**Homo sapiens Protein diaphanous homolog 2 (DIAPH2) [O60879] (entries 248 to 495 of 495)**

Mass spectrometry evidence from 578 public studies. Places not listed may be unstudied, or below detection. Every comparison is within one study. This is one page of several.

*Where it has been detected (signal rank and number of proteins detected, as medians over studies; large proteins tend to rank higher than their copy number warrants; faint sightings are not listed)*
  Caco-2 cells (Homo sapiens with Severe acute respiratory syndrome coronavirus 2) [rank 2700 of 5200 (3 studies, 2300 to 4600)]
  KM12C cells [rank 3100 of 6800 (1 study)]
  bronchial epithelial cells [rank 2800 of 5500 (1 study)]
  organotypic epidermis [rank 3100 of 6700 (1 study)]
  cancer cell lines [rank 3200 of 6900 (2 studies, 2900 to 3400)]
  A549 cells (Homo sapiens with Influenza A virus) [rank 3200 of 7100 (4 studies, 1800 to 4200)]
  pelvis bone marrow [rank 2800 of 5500 (1 study)]
  prostate cancer cells [rank 3200 of 7100 (3 studies, 1100 to 4800)]
  colorectal adenoma [rank 2700 of 5200 (2 studies, 2100 to 3400)]
  U251 cells [rank 3100 of 6600 (2 studies, 2800 to 3400)]
  umbilical vein endothelial cells [rank 3000 of 6200 (2 studies, 2500 to 3500)]
  HFF-1 cells [rank 2800 of 5400 (3 studies, 2800 to 3600)]
  OE33 cells [rank 2300 of 3700 (1 study)]
  intestinal epithelial cell monolayers [rank 2800 of 5500 (1 study)]
  HepG2 cells [rank 3400 of 7700 (7 studies, 2400 to 5900)]
  A673 cells [rank 3100 of 6300 (1 study)]
  leukemic stem/progenitor cells [rank 3400 of 7800 (1 study)]
  BxPC-3 cells [rank 2200 of 3400 (2 studies, 2200 to 2300)]
  coronary artery smooth muscle cells [rank 2400 of 3800 (1 study)]
  H441 cells [rank 3400 of 7700 (2 studies, 2800 to 4000)]
  pancreatic stellate cells [rank 2500 of 4200 (1 study)]
  OMM2.5 cells [rank 2300 of 3400 (1 study)]
  monocyte-derived macrophages [rank 3000 of 5800 (5 studies, 2100 to 3700)]
  astrocytes (Homo sapiens with Human immunodeficiency virus 1 with Severe acute respiratory syndrome coronavirus 2) [rank 3000 of 5600 (1 study)]
  melanoma [rank 3400 of 7400 (2 studies, 2700 to 4100)]
  HPAC cells [rank 3100 of 6100 (1 study)]
  limbal epithelial stem cells [rank 2500 of 4100 (1 study)]
  embryoid bodies [rank 3400 of 7200 (1 study)]
  LM3 cells [rank 2900 of 5300 (1 study)]
  Calu-3 cells (Homo sapiens with Severe acute respiratory syndrome coronavirus 2) [rank 3400 of 7400 (4 studies, 1100 to 4300)]
  bronchial epithelial cells (Homo sapiens with Severe acute respiratory syndrome coronavirus 2) [rank 2900 of 5400 (1 study)]
  articular chondrocytes [rank 3400 of 7200 (1 study)]
  SK-MEL-2 cells [rank 3600 of 8000 (1 study)]
  PANC-1 cells [rank 3400 of 7200 (4 studies, 2100 to 3800)]
  left ventricle [rank 3200 of 6100 (2 studies, 3100 to 3200)]
  MRC-5 cells [rank 2400 of 3500 (1 study)]
  SD-1 cells [rank 3000 of 5700 (1 study)]
  HMy2.C1R cells [rank 3500 of 7700 (1 study)]
  temporal cortex [rank 2700 of 4300 (1 study)]
  SK-HEP-1 cells [rank 2500 of 3600 (1 study)]
  HSMM-C3 cells [rank 2600 of 4100 (1 study)]
  MCF10A cells [rank 3500 of 7200 (5 studies, 1800 to 4200)]
  bronchoalveolar lavage fluid [rank 2800 of 4600 (1 study)]
  coronary artery endothelial cells [rank 2800 of 4800 (1 study)]
  HCT116 cells [rank 3400 of 6700 (11 studies, middle half 2700 to 4100)]
  gingival fibroblasts (Homo sapiens with Human alphaherpesvirus 1) [rank 3000 of 5200 (1 study)]
  OVSAHO cells [rank 2900 of 5000 (1 study)]
  Huh7 cells [rank 4000 of 9200 (2 studies, 3500 to 4500)]
  A2780 cells [rank 2900 of 4900 (1 study)]
  HEK293T cells [rank 3500 of 7000 (20 studies, middle half 2900 to 4000)]
  Burkitt lymphoma tumor [rank 2900 of 4900 (1 study)]
  cholangiocytes [rank 3600 of 7500 (1 study)]
  cerebral cortex [rank 3100 of 5600 (1 study)]
  RD cells [rank 3600 of 7700 (2 studies, 3200 to 4100)]
  iPSC-derived astrocytes [rank 3400 of 6800 (3 studies, 740 to 4500)]
  H9 embryonic stem cells [rank 2800 of 4600 (1 study)]
  SK-OV-3 cells [rank 2900 of 4900 (2 studies, 2600 to 3200)]
  mature monocyte-derived dendritic cells (Homo sapiens with human herpesvirus 1) [rank 2600 of 3800 (1 study)]
  MUTZ-3 cells [rank 2700 of 4200 (1 study)]
  astrocytes [rank 3100 of 5600 (1 study)]
  hESC-derived organoids [rank 3500 of 7200 (1 study)]
  SEM cells [rank 3800 of 8100 (1 study)]
  SK-N-BE(2) cells (Homo sapiens with Human alphaherpesvirus 3) [rank 3100 of 5600 (1 study)]
  A549-ACE2 cells [rank 3200 of 5700 (3 studies, 970 to 3200)]
  DAOY cells [rank 3500 of 7000 (1 study)]
  BT-474 cells [rank 3700 of 7700 (2 studies, 2800 to 4600)]
  lung tumor [rank 3400 of 6600 (3 studies, 3000 to 3700)]
  MV4-11 cells [rank 3600 of 7000 (4 studies, 1800 to 4000)]
  skin tumor [rank 3400 of 6500 (1 study)]
  RPTEC/TERT1 cells [rank 2700 of 4000 (1 study)]
  OPM-2 cells [rank 3900 of 8100 (1 study)]
  kidney tubulointerstitium [rank 3500 of 6800 (1 study)]
  MCF-7 cells [rank 3800 of 7800 (11 studies, middle half 2600 to 4100)]
  JeKo-1 cells [rank 3200 of 5500 (1 study)]
  temporal artery [rank 2800 of 4200 (1 study)]
  hepatocytes [rank 2800 of 4100 (3 studies, 1900 to 3000)]
  Huh1 cells [rank 3300 of 5900 (2 studies, 1500 to 5200)]
  kidney [rank 3500 of 6400 (1 study)]
  exocrine pancreas parenchyma [rank 3400 of 5900 (1 study)]
  aortic smooth muscle cells [rank 3200 of 5300 (1 study)]
  ES-2 cells [rank 3100 of 4800 (1 study)]
  head and neck squamous cell carcinoma tumor [rank 4300 of 9200 (1 study)]
  iPS cells [rank 3800 of 7100 (2 studies, 2600 to 5000)]
  T2 cells [rank 3100 of 4700 (1 study)]
  SW1463 cells [rank 4200 of 8600 (1 study)]
  bone marrow plasma cells [rank 3500 of 5900 (1 study)]
  HEK293A cells [rank 3000 of 4400 (1 study)]
  NIH:OVCAR-3 cells [rank 3200 of 4900 (1 study)]
  tumor [rank 3600 of 6200 (1 study)]
  enteroids [rank 3600 of 6300 (1 study)]
  hepatic stellate cells [rank 3700 of 6400 (1 study)]
  A375 cells [rank 4100 of 8000 (5 studies, 2900 to 5300)]
  SK-MEL-147 cells [rank 4100 of 8000 (1 study)]
  cerebral organoids [rank 3900 of 7300 (2 studies, 3900 to 4000)]
  lymphoma cell lines [rank 4400 of 9100 (1 study)]
  RC-K8 cells [rank 4100 of 7800 (1 study)]
  KCNR cells [rank 4300 of 8700 (1 study)]
  hippocampal graft (Homo sapiens with Mus musculus) [rank 4100 of 7600 (1 study)]
  SKOV3-IP1 cells [rank 3700 of 6300 (1 study)]
  pancreatic islets [rank 3600 of 5800 (2 studies, 2500 to 4700)]
  SH-SY5Y cells [rank 4300 of 8400 (9 studies, middle half 3500 to 4900)]
  AML cells [rank 3700 of 6300 (2 studies, 3400 to 4000)]
  pancreatic stroma [rank 3500 of 5300 (1 study)]
  ovarian tumor [rank 4100 of 7300 (3 studies, 3900 to 4300)]
  22Rv1 cells [rank 3800 of 6300 (4 studies, 2100 to 4700)]
  BLM cells [rank 4200 of 7700 (1 study)]
  MEG-01 cells [rank 4100 of 7300 (2 studies, 3400 to 4800)]
  peripheral blood leukemia cells [rank 3600 of 5600 (2 studies, 3400 to 3700)]
  293T cells [rank 4200 of 7600 (1 study)]
  SNU-423 cells [rank 3900 of 6600 (1 study)]
  substantia nigra [rank 3400 of 5000 (2 studies, 3400 to 3500)]
  VCaP cells [rank 3800 of 6300 (2 studies, 3200 to 4400)]
  SK-N-BE(2) cells [rank 3900 of 6600 (2 studies, 3000 to 4900)]
  pelvis [rank 3600 of 5400 (1 study)]
  cultured cancer cells [rank 4400 of 8300 (1 study)]
  OV81.2 cells [rank 4100 of 7200 (1 study)]
  mobilized peripheral blood CD34+ cells [rank 4400 of 8300 (1 study)]
  iPSC-derived endothelial cells [rank 4000 of 6700 (1 study)]
  Ewing sarcoma cells [rank 4200 of 7300 (1 study)]
  293T cells (Homo sapiens with Severe acute respiratory syndrome coronavirus 2) [rank 4300 of 7600 (1 study)]
  cortical organoids [rank 3600 of 5500 (2 studies, 3100 to 4200)]
  vertebra [rank 3700 of 5700 (1 study)]
  QBI-293 cells [rank 4100 of 7000 (1 study)]
  gastric cancer cell lines [rank 4300 of 7500 (1 study)]
  BJ-5ta cells [rank 4000 of 6400 (1 study)]
  MD55A3 cells [rank 4400 of 7700 (1 study)]
  SET-2 cells [rank 3900 of 5900 (1 study)]
  DU145 cells [rank 4000 of 6200 (2 studies, 3500 to 4400)]
  brain [rank 4000 of 6300 (1 study)]
  breast [rank 3900 of 5900 (1 study)]
  exocrine pancreas [rank 3900 of 5800 (2 studies, 3300 to 4400)]
  LP-1 cells [rank 4600 of 8100 (1 study)]
  Mast97 cells [rank 4800 of 8700 (1 study)]
  induced pluripotent stem cells [rank 4400 of 7500 (8 studies, middle half 3800 to 4700)]
  NCI-H1975 cells [rank 4600 of 7900 (1 study)]
  LNCaP cells [rank 4100 of 6400 (4 studies, 2900 to 4700)]
  Huh7 cells (Homo sapiens with Severe acute respiratory syndrome coronavirus 2) [rank 4500 of 7600 (1 study)]
  Calu-3 cells [rank 4500 of 7400 (2 studies, 4200 to 4800)]
  telencephalic organoids [rank 4100 of 5900 (1 study)]
  lung adenocarcinoma cells [rank 4500 of 7100 (2 studies, 3600 to 5400)]
  fibroblasts (Homo sapiens with Human betaherpesvirus 5) [rank 4400 of 6900 (1 study)]
  iPSC-derived cardiomyocytes [rank 5600 of 11000 (1 study)]
  MFM223 and MDA-MB-231 cells [rank 4600 of 6900 (1 study)]
  SaOS-2 cells [rank 4700 of 7000 (1 study)]
  white matter [rank 4600 of 6900 (1 study)]
  skin organoid epidermis [rank 4800 of 7100 (1 study)]
  IMR-90 cells [rank 5000 of 7500 (1 study)]
  MAST109 cells [rank 5700 of 8700 (1 study)]
  Flp-In T-REx 293 cells [rank 5600 of 8300 (1 study)]
  trophectoderm-like cells [rank 6000 of 8600 (1 study)]
  T-REx-293 cells [rank 6200 of 8900 (1 study)]

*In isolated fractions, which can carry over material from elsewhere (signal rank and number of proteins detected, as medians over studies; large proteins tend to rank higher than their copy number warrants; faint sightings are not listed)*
  Jurkat cells, extracellular vesicles [rank 820 of 4600 (1 study)]
  LAPC-4 cells, extracellular vesicles [rank 930 of 5600 (1 study)]
  fibroblasts, organelles (Homo sapiens with Murine respirovirus) [rank 1600 of 6700 (1 study)]
  fibroblasts, cytosol (Homo sapiens with Murine respirovirus) [rank 1600 of 5900 (1 study)]
  fibroblasts, cytosol [rank 1700 of 6100 (1 study)]
  fibroblasts, organelles [rank 1700 of 6700 (1 study)]
  HEK293F cells, cytoplasm [rank 1700 of 5700 (1 study)]

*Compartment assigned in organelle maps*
  cytosol [HEK293 cells, SGBS adipocytes, SGBS preadipocytes]
  cytosol, including cytoskeleton [MCF7 cells, U251 cells]

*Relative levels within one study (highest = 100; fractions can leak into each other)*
  thyroid cancer cells 100, large intestine cancer cell lines 99, stomach cancer cell lines 97, pleura cancer cell lines 91, down to upper aerodigestive tract cancer cell lines 40
  HCC70 cells 100, HCC1187 cells 93, MCF7 cells 92, BT-549 cells 88, down to SK-BR-3 cells 37
  foreskin fibroblasts 100, embryoid bodies 33, induced pluripotent stem cells 20
  HT-29 cells 100, RKO cells 54, induced pluripotent stem cells 18
  embryoid bodies 100, foreskin fibroblasts 63, embryonic stem cells 43
  Mono-Mac-6 cells 100, U-937 cells 95, PL-21 cells 93, SKM-1 cells 87, down to KG-1 cells 7
  SH-4 cells 100, G-361 cells 79, A375 cells 58, SK-MEL-1 cells 42, down to RPMI-7951 cells 36
  Kasumi-10 cells 100, CCRF-CEM cells 79, ALL-SIL cells 76, ALL-PO cells 71, down to REH cells 18
  Jurkat cells 100, SK-N-AS cells 69, HEK293T cells 60, CAL-33 cells 50
  adipocytes 100, white adipose tissue 73, stromal vascular fraction 50
  NCI-H2030 cells 100, SK-MEL-2 cells 37, MCF7 cells 26, SK-MEL-147 cells 26, down to NCI-H1975 cells 21
  AsPC-1 cells 100, PANC-1 cells 96, MIA PaCa-2 cells 55, HPAC cells 50, down to SW1990 cells 11
  HEK293 cells 100, RKO cells 97, Jurkat cells 77, A549 cells 43, down to K562 cells 5

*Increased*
  extracellular vesicles isolated from human amniotic fluid | term vs second trimester gestation | 2.4× (n=6)
  primary human brain astrocytes cultured from healthy cortical tissue | SARS-CoV-2 infection vs mock | 1.3× (n=3)
  human Calu-3 cells | SARS-CoV-2 infection (24 h) vs mock | 1.7× (n=3)
  engineered cardiac microtissues from human embryonic stem cell-derived cardiomyocytes and fibroblasts | hESC-macrophage engraftment vs no macrophages, day 3 | 2× (n=7)
  engineered cardiac microtissues from human embryonic stem cell-derived cardiomyocytes and fibroblasts | hESC-macrophage engraftment vs no macrophages, day 14 | 2× (n=9)
  embryoid bodies differentiated from human hi12 iPSCs vs human hi12 induced pluripotent stem cells | embryoid bodies vs iPSCs | 1.7× (n=3)
  embryoid bodies differentiated from human HS980 embryonic stem cells vs human HS980 embryonic stem cells | embryoid body differentiation vs undifferentiated stem cells | 2.3× (n=3)
  microdissected parenchymal regions of pancreas from pancreatic ductal adenocarcinoma patients | neoplastic parenchyma vs histologically healthy acinar parenchyma | 1.7× (n=9)
  human HEK293 cells | MRPS27 knockout vs wild type | 2.7× (n=4)
  extracellular vesicles from human HEK-293T cells | TSPAN2 overexpression vs CD63 overexpression | 1.7× (n=3)
  human HEK293T cells | ATP5PD knockout vs wild type | 1.5× (n=3)
  AIFM1 complex size-exclusion fractions (100-200 kDa) of lysates from human HEK293T cells | AIFM1 knockout vs wild type | quantified only in AIFM1 KO (n=4)
  hepatic progenitor cells (day 9 of differentiation) derived from human embryonic stem cells | HNF4A DNA-binding domain deletion vs wild type, at day 9 | 1.6× (n=4)
  macrophages differentiated from human induced pluripotent stem cells | IFNγ plus LPS vs IL-4 (48 h) | 1.7× (n=3)
  human Ff-I01 iPSCs differentiated into hepatocyte-like cells in 2D culture | day 4 of differentiation vs day 0 iPSCs | 2× (n=2)
  human MCF7 breast cancer cells | long-term estrogen deprivation vs parental regular medium | 1.7× (n=3)
  full-thickness skin biopsies from leg wounds of healthy older adults | 2 days after wounding vs 1 day after wounding | 1.4× (n=14)
  human U-2 OS osteosarcoma cells | CPSF6 knockdown vs non-silencing control, both at 37 °C | 1.5× (n=4)
  human U-2 OS osteosarcoma cells | CPSF6 knockdown vs non-silencing control, both at 39 °C | 1.6× (n=4)

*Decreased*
  human 22Rv1 prostate cancer cells vs human RWPE-1 benign prostate epithelial cells | 22Rv1 prostate cancer cells vs benign RWPE-1 cells, both in MEM | 1.6× (n=3)
  10-week cortical organoids differentiated from human induced pluripotent stem cells vs human induced pluripotent stem cells (UCLiOO017-A-1 line) | cortical organoids (BrainPhys medium) vs undifferentiated iPSCs | 1.9× (n=3)
  cultured human cells | FBL knockdown vs scrambled control, 48 h | 1.3× (n=3)
  cultured human cells | FBL knockdown vs scrambled control, 96 h | 1.5× (n=3)
  esophageal biopsies from humans | Barrett's esophagus vs normal esophagus | 2.1× (n=5)
  human EW-3 Ewing sarcoma cells with doxycycline-inducible EWSR1-ERG shRNA | doxycycline-induced EWSR1-ERG knockdown vs untreated | 1.6× (n=3)
  human HCT116 colon cancer cells | 40 µM berberine vs DMSO control | quantified only in control (n=3, technical repeats)
  human HEK293 wild-type cells | hypoxia (1% O2, 1 week) vs normoxia (21% O2) | 1.8× (n=3)
  human Hep3B hepatoma cells with endogenous PNPLA3 (HiBiT-tagged) | PNPLA3-I148M vs wild-type PNPLA3 | 1.4× (n=8)
  human Hep3B hepatoma cells with endogenous PNPLA3 (HiBiT-tagged) | PNPLA3-I148M vs wild-type PNPLA3, both treated with oleic acid for 16 h | 1.4× (n=8)
  human HL-60 clone 15 cells | sodium butyrate (0.5 mM, 5 days) vs undifferentiated | 1.7× (n=4)
  human HL-60 clone 15 cells | sodium butyrate plus IL-5 (5 days) vs undifferentiated | 1.8× (n=4)
  human Huh7 hepatoma cells | SARS-CoV infection (24 h) vs mock | 1.7× (n=3)
  human induced pluripotent stem cells 201B7 vs human dermal fibroblasts HDF1388 in culture | iPSC 201B7 vs parental dermal fibroblasts | 1.9× (n=3)
  human Ff-I01 iPSCs differentiated into hepatocyte-like cells in 2D culture | day 11 of differentiation vs day 0 iPSCs | 1.4× (n=3)
  human Ff-I01 iPSCs differentiated into hepatocyte-like cells in 2D culture | day 13 of differentiation vs day 0 iPSCs | 1.5× (n=3)
  human Ff-I01 iPSCs differentiated into hepatocyte-like cells in 2D culture | day 17 of differentiation vs day 0 iPSCs | 1.9× (n=2)
  human K029A melanoma cells | chronic BRAF-inhibitor resistant vs parental, both DMSO-treated | 2.1× (n=3)
  formalin-fixed paraffin-embedded liver tissue from patients with hepatocellular carcinoma | lymphocyte-rich hepatocellular carcinoma vs adjacent normal tissue | 2.5× (n=13)
  lung tissue of non-small cell lung cancer patients | lung tumor vs normal tumor-adjacent tissue | 1.5× (n=25)
  human PaTu-8902 pancreatic cancer cells | 5 uM brequinar (24 h) vs DMSO | 1.5× (n=3)
  human PaTu-8902 pancreatic cancer cells | 500 nM brequinar (7 days) vs DMSO | 1.5× (n=3)
  human PaTu-8902 pancreatic cancer cells | 5 uM brequinar (7 days) vs DMSO | 1.5× (n=3)
  human ReNcell neural stem cells differentiated into neurons | day 18 vs day 0 of neuronal induction, 3D culture | 1.3× (n=2)
  human induced pluripotent stem cell-derived retinal pigment epithelium monolayers | 48 h after enzymatic dissociation vs undissociated monolayer | 1.3× (n=3)
  human SEM B-cell acute lymphoblastic leukemia cells carrying an auxin-inducible degron on CTCF | CTCF degradation by IAA (12 h) vs untreated | 1.4× (n=3)
  human SEM B-cell acute lymphoblastic leukemia cells carrying an auxin-inducible degron on CTCF | CTCF degradation by IAA (24 h) vs untreated | 1.6× (n=3)
  human SEM B-cell acute lymphoblastic leukemia cells carrying an auxin-inducible degron on CTCF | CTCF degradation by IAA (48 h) vs untreated | 2× (n=3)
  in vitro differentiated human SGBS adipocytes | rosiglitazone vs DMSO (4 days) | 1.6× (n=4)
  in vitro differentiated human SGBS adipocytes | rosiglitazone vs DMSO (8 days) | 1.9× (n=3)
  in vitro differentiated human SGBS adipocytes | 10 µM TBBPS vs DMSO (8 days) | 1.7× (n=4)
  human SKOV3-IP1 ovarian cancer cells | 500 nM decitabine vs untreated | 2× (n=3)
  chromatin fraction of human U2OS cells | H2O2 (20 min) vs untreated | quantified only in untreated (n=4)
  chromatin fraction of human U2OS cells | H2O2 (60 min) vs untreated | quantified only in untreated (n=4)
  uterine fibroid tissue from women undergoing surgery vs uterine myometrium tissue from women undergoing surgery for uterine fibroids | fibroid vs myometrium | 1.4× (n=39)

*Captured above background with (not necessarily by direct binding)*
  co-immunoprecipitations from human HEK293 cells | PLPBP co-immunoprecipitation vs control IgG | quantified only in PLPBP IP (n=4)
  anti-HA immunoprecipitates from human HEK293 Flp-In T-REx FAM136A knockout cells grown on glucose | HA-CCDC127 pull-down vs mock, both in FAM136A knockout cells | quantified only in HA-CCDC127 (n=4)
  pull-downs from the cytoplasmic fraction of DSP-crosslinked human HEK293-F cells | anti-CCT3 IP vs mock IgG IP, cytoplasmic fraction | quantified only in cytoplasm CCT3 (n=4)
  BioID2 streptavidin pull-downs from human HEK293T cells | BioID2-LRRK2 pull-down vs BioID2 tag alone | 3.4× (n=9)
  anti-FLAG/STREP affinity purifications from human HEK293T cells | FLAG-STREP-Elongin-C/MYC-Elongin-B pull-down vs FLAG-STREP empty vector pull-down | 11× (n=3)
  streptavidin pull-downs from human NB4 promyelocytic leukemia cells differentiated with ATRA for 7 days | BirA-KINDLIN3 vs wild type, both with biotin | 56× (n=3)
  streptavidin pull-downs from human NB4 promyelocytic leukemia cells differentiated with ATRA for 7 days | BirA-KINDLIN3 vs wild type, both without added biotin | 3.1× (n=3)

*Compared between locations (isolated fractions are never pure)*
  Homo sapiens | primary adipocytes vs stromal vascular fraction | 2× higher (n=7)
  Homo sapiens | blood outgrowth endothelial cells vs umbilical vein endothelial cells, both untreated | 2.4× higher (n=3)
  Homo sapiens CD4+ T cells | nucleus vs cytosol, resting cells | 3× lower (n=3)
  Homo sapiens CD4+ T cells | membrane/organelle fraction vs cytosol, resting cells | 2.6× lower (n=3)
  Homo sapiens | fibroblasts vs iPSCs | 5.1× higher (n=3)
  Homo sapiens | foreskin fibroblasts vs HS980 embryonic stem cells | 1.4× higher (n=3)
  Homo sapiens HEK293F cells | nuclear fraction vs cytoplasmic fraction | quantified only in cytoplasm input (n=4)
  Homo sapiens | HT-29 cells vs iPSCs | 5.6× higher (n=3)
  Homo sapiens | hiPS cells vs HEK293 cells, both carrying inducible KRAB-dCas9 | 7.9× lower (n=3)
  Homo sapiens | RKO cells vs iPSCs | 3× higher (n=3)
  Homo sapiens | fibroblast-like synoviocytes vs mesenchymal stromal cells | 1.7× higher (n=5)

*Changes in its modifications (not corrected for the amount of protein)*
  K932 acetylation (O60879): human HAP1 cells | HDAC3 knockout with catalytically inactive HDAC3 vs wild type | 1.4× lower (n=3)
  S172 phosphorylation (O60879): human retinal pigment epithelial cells | USP7 inhibitor (2 h) vs untreated | 1.3× lower (n=3)
  S172 phosphorylation (O60879): human retinal pigment epithelial cells | okadaic acid vs untreated | 1.4× lower (n=3)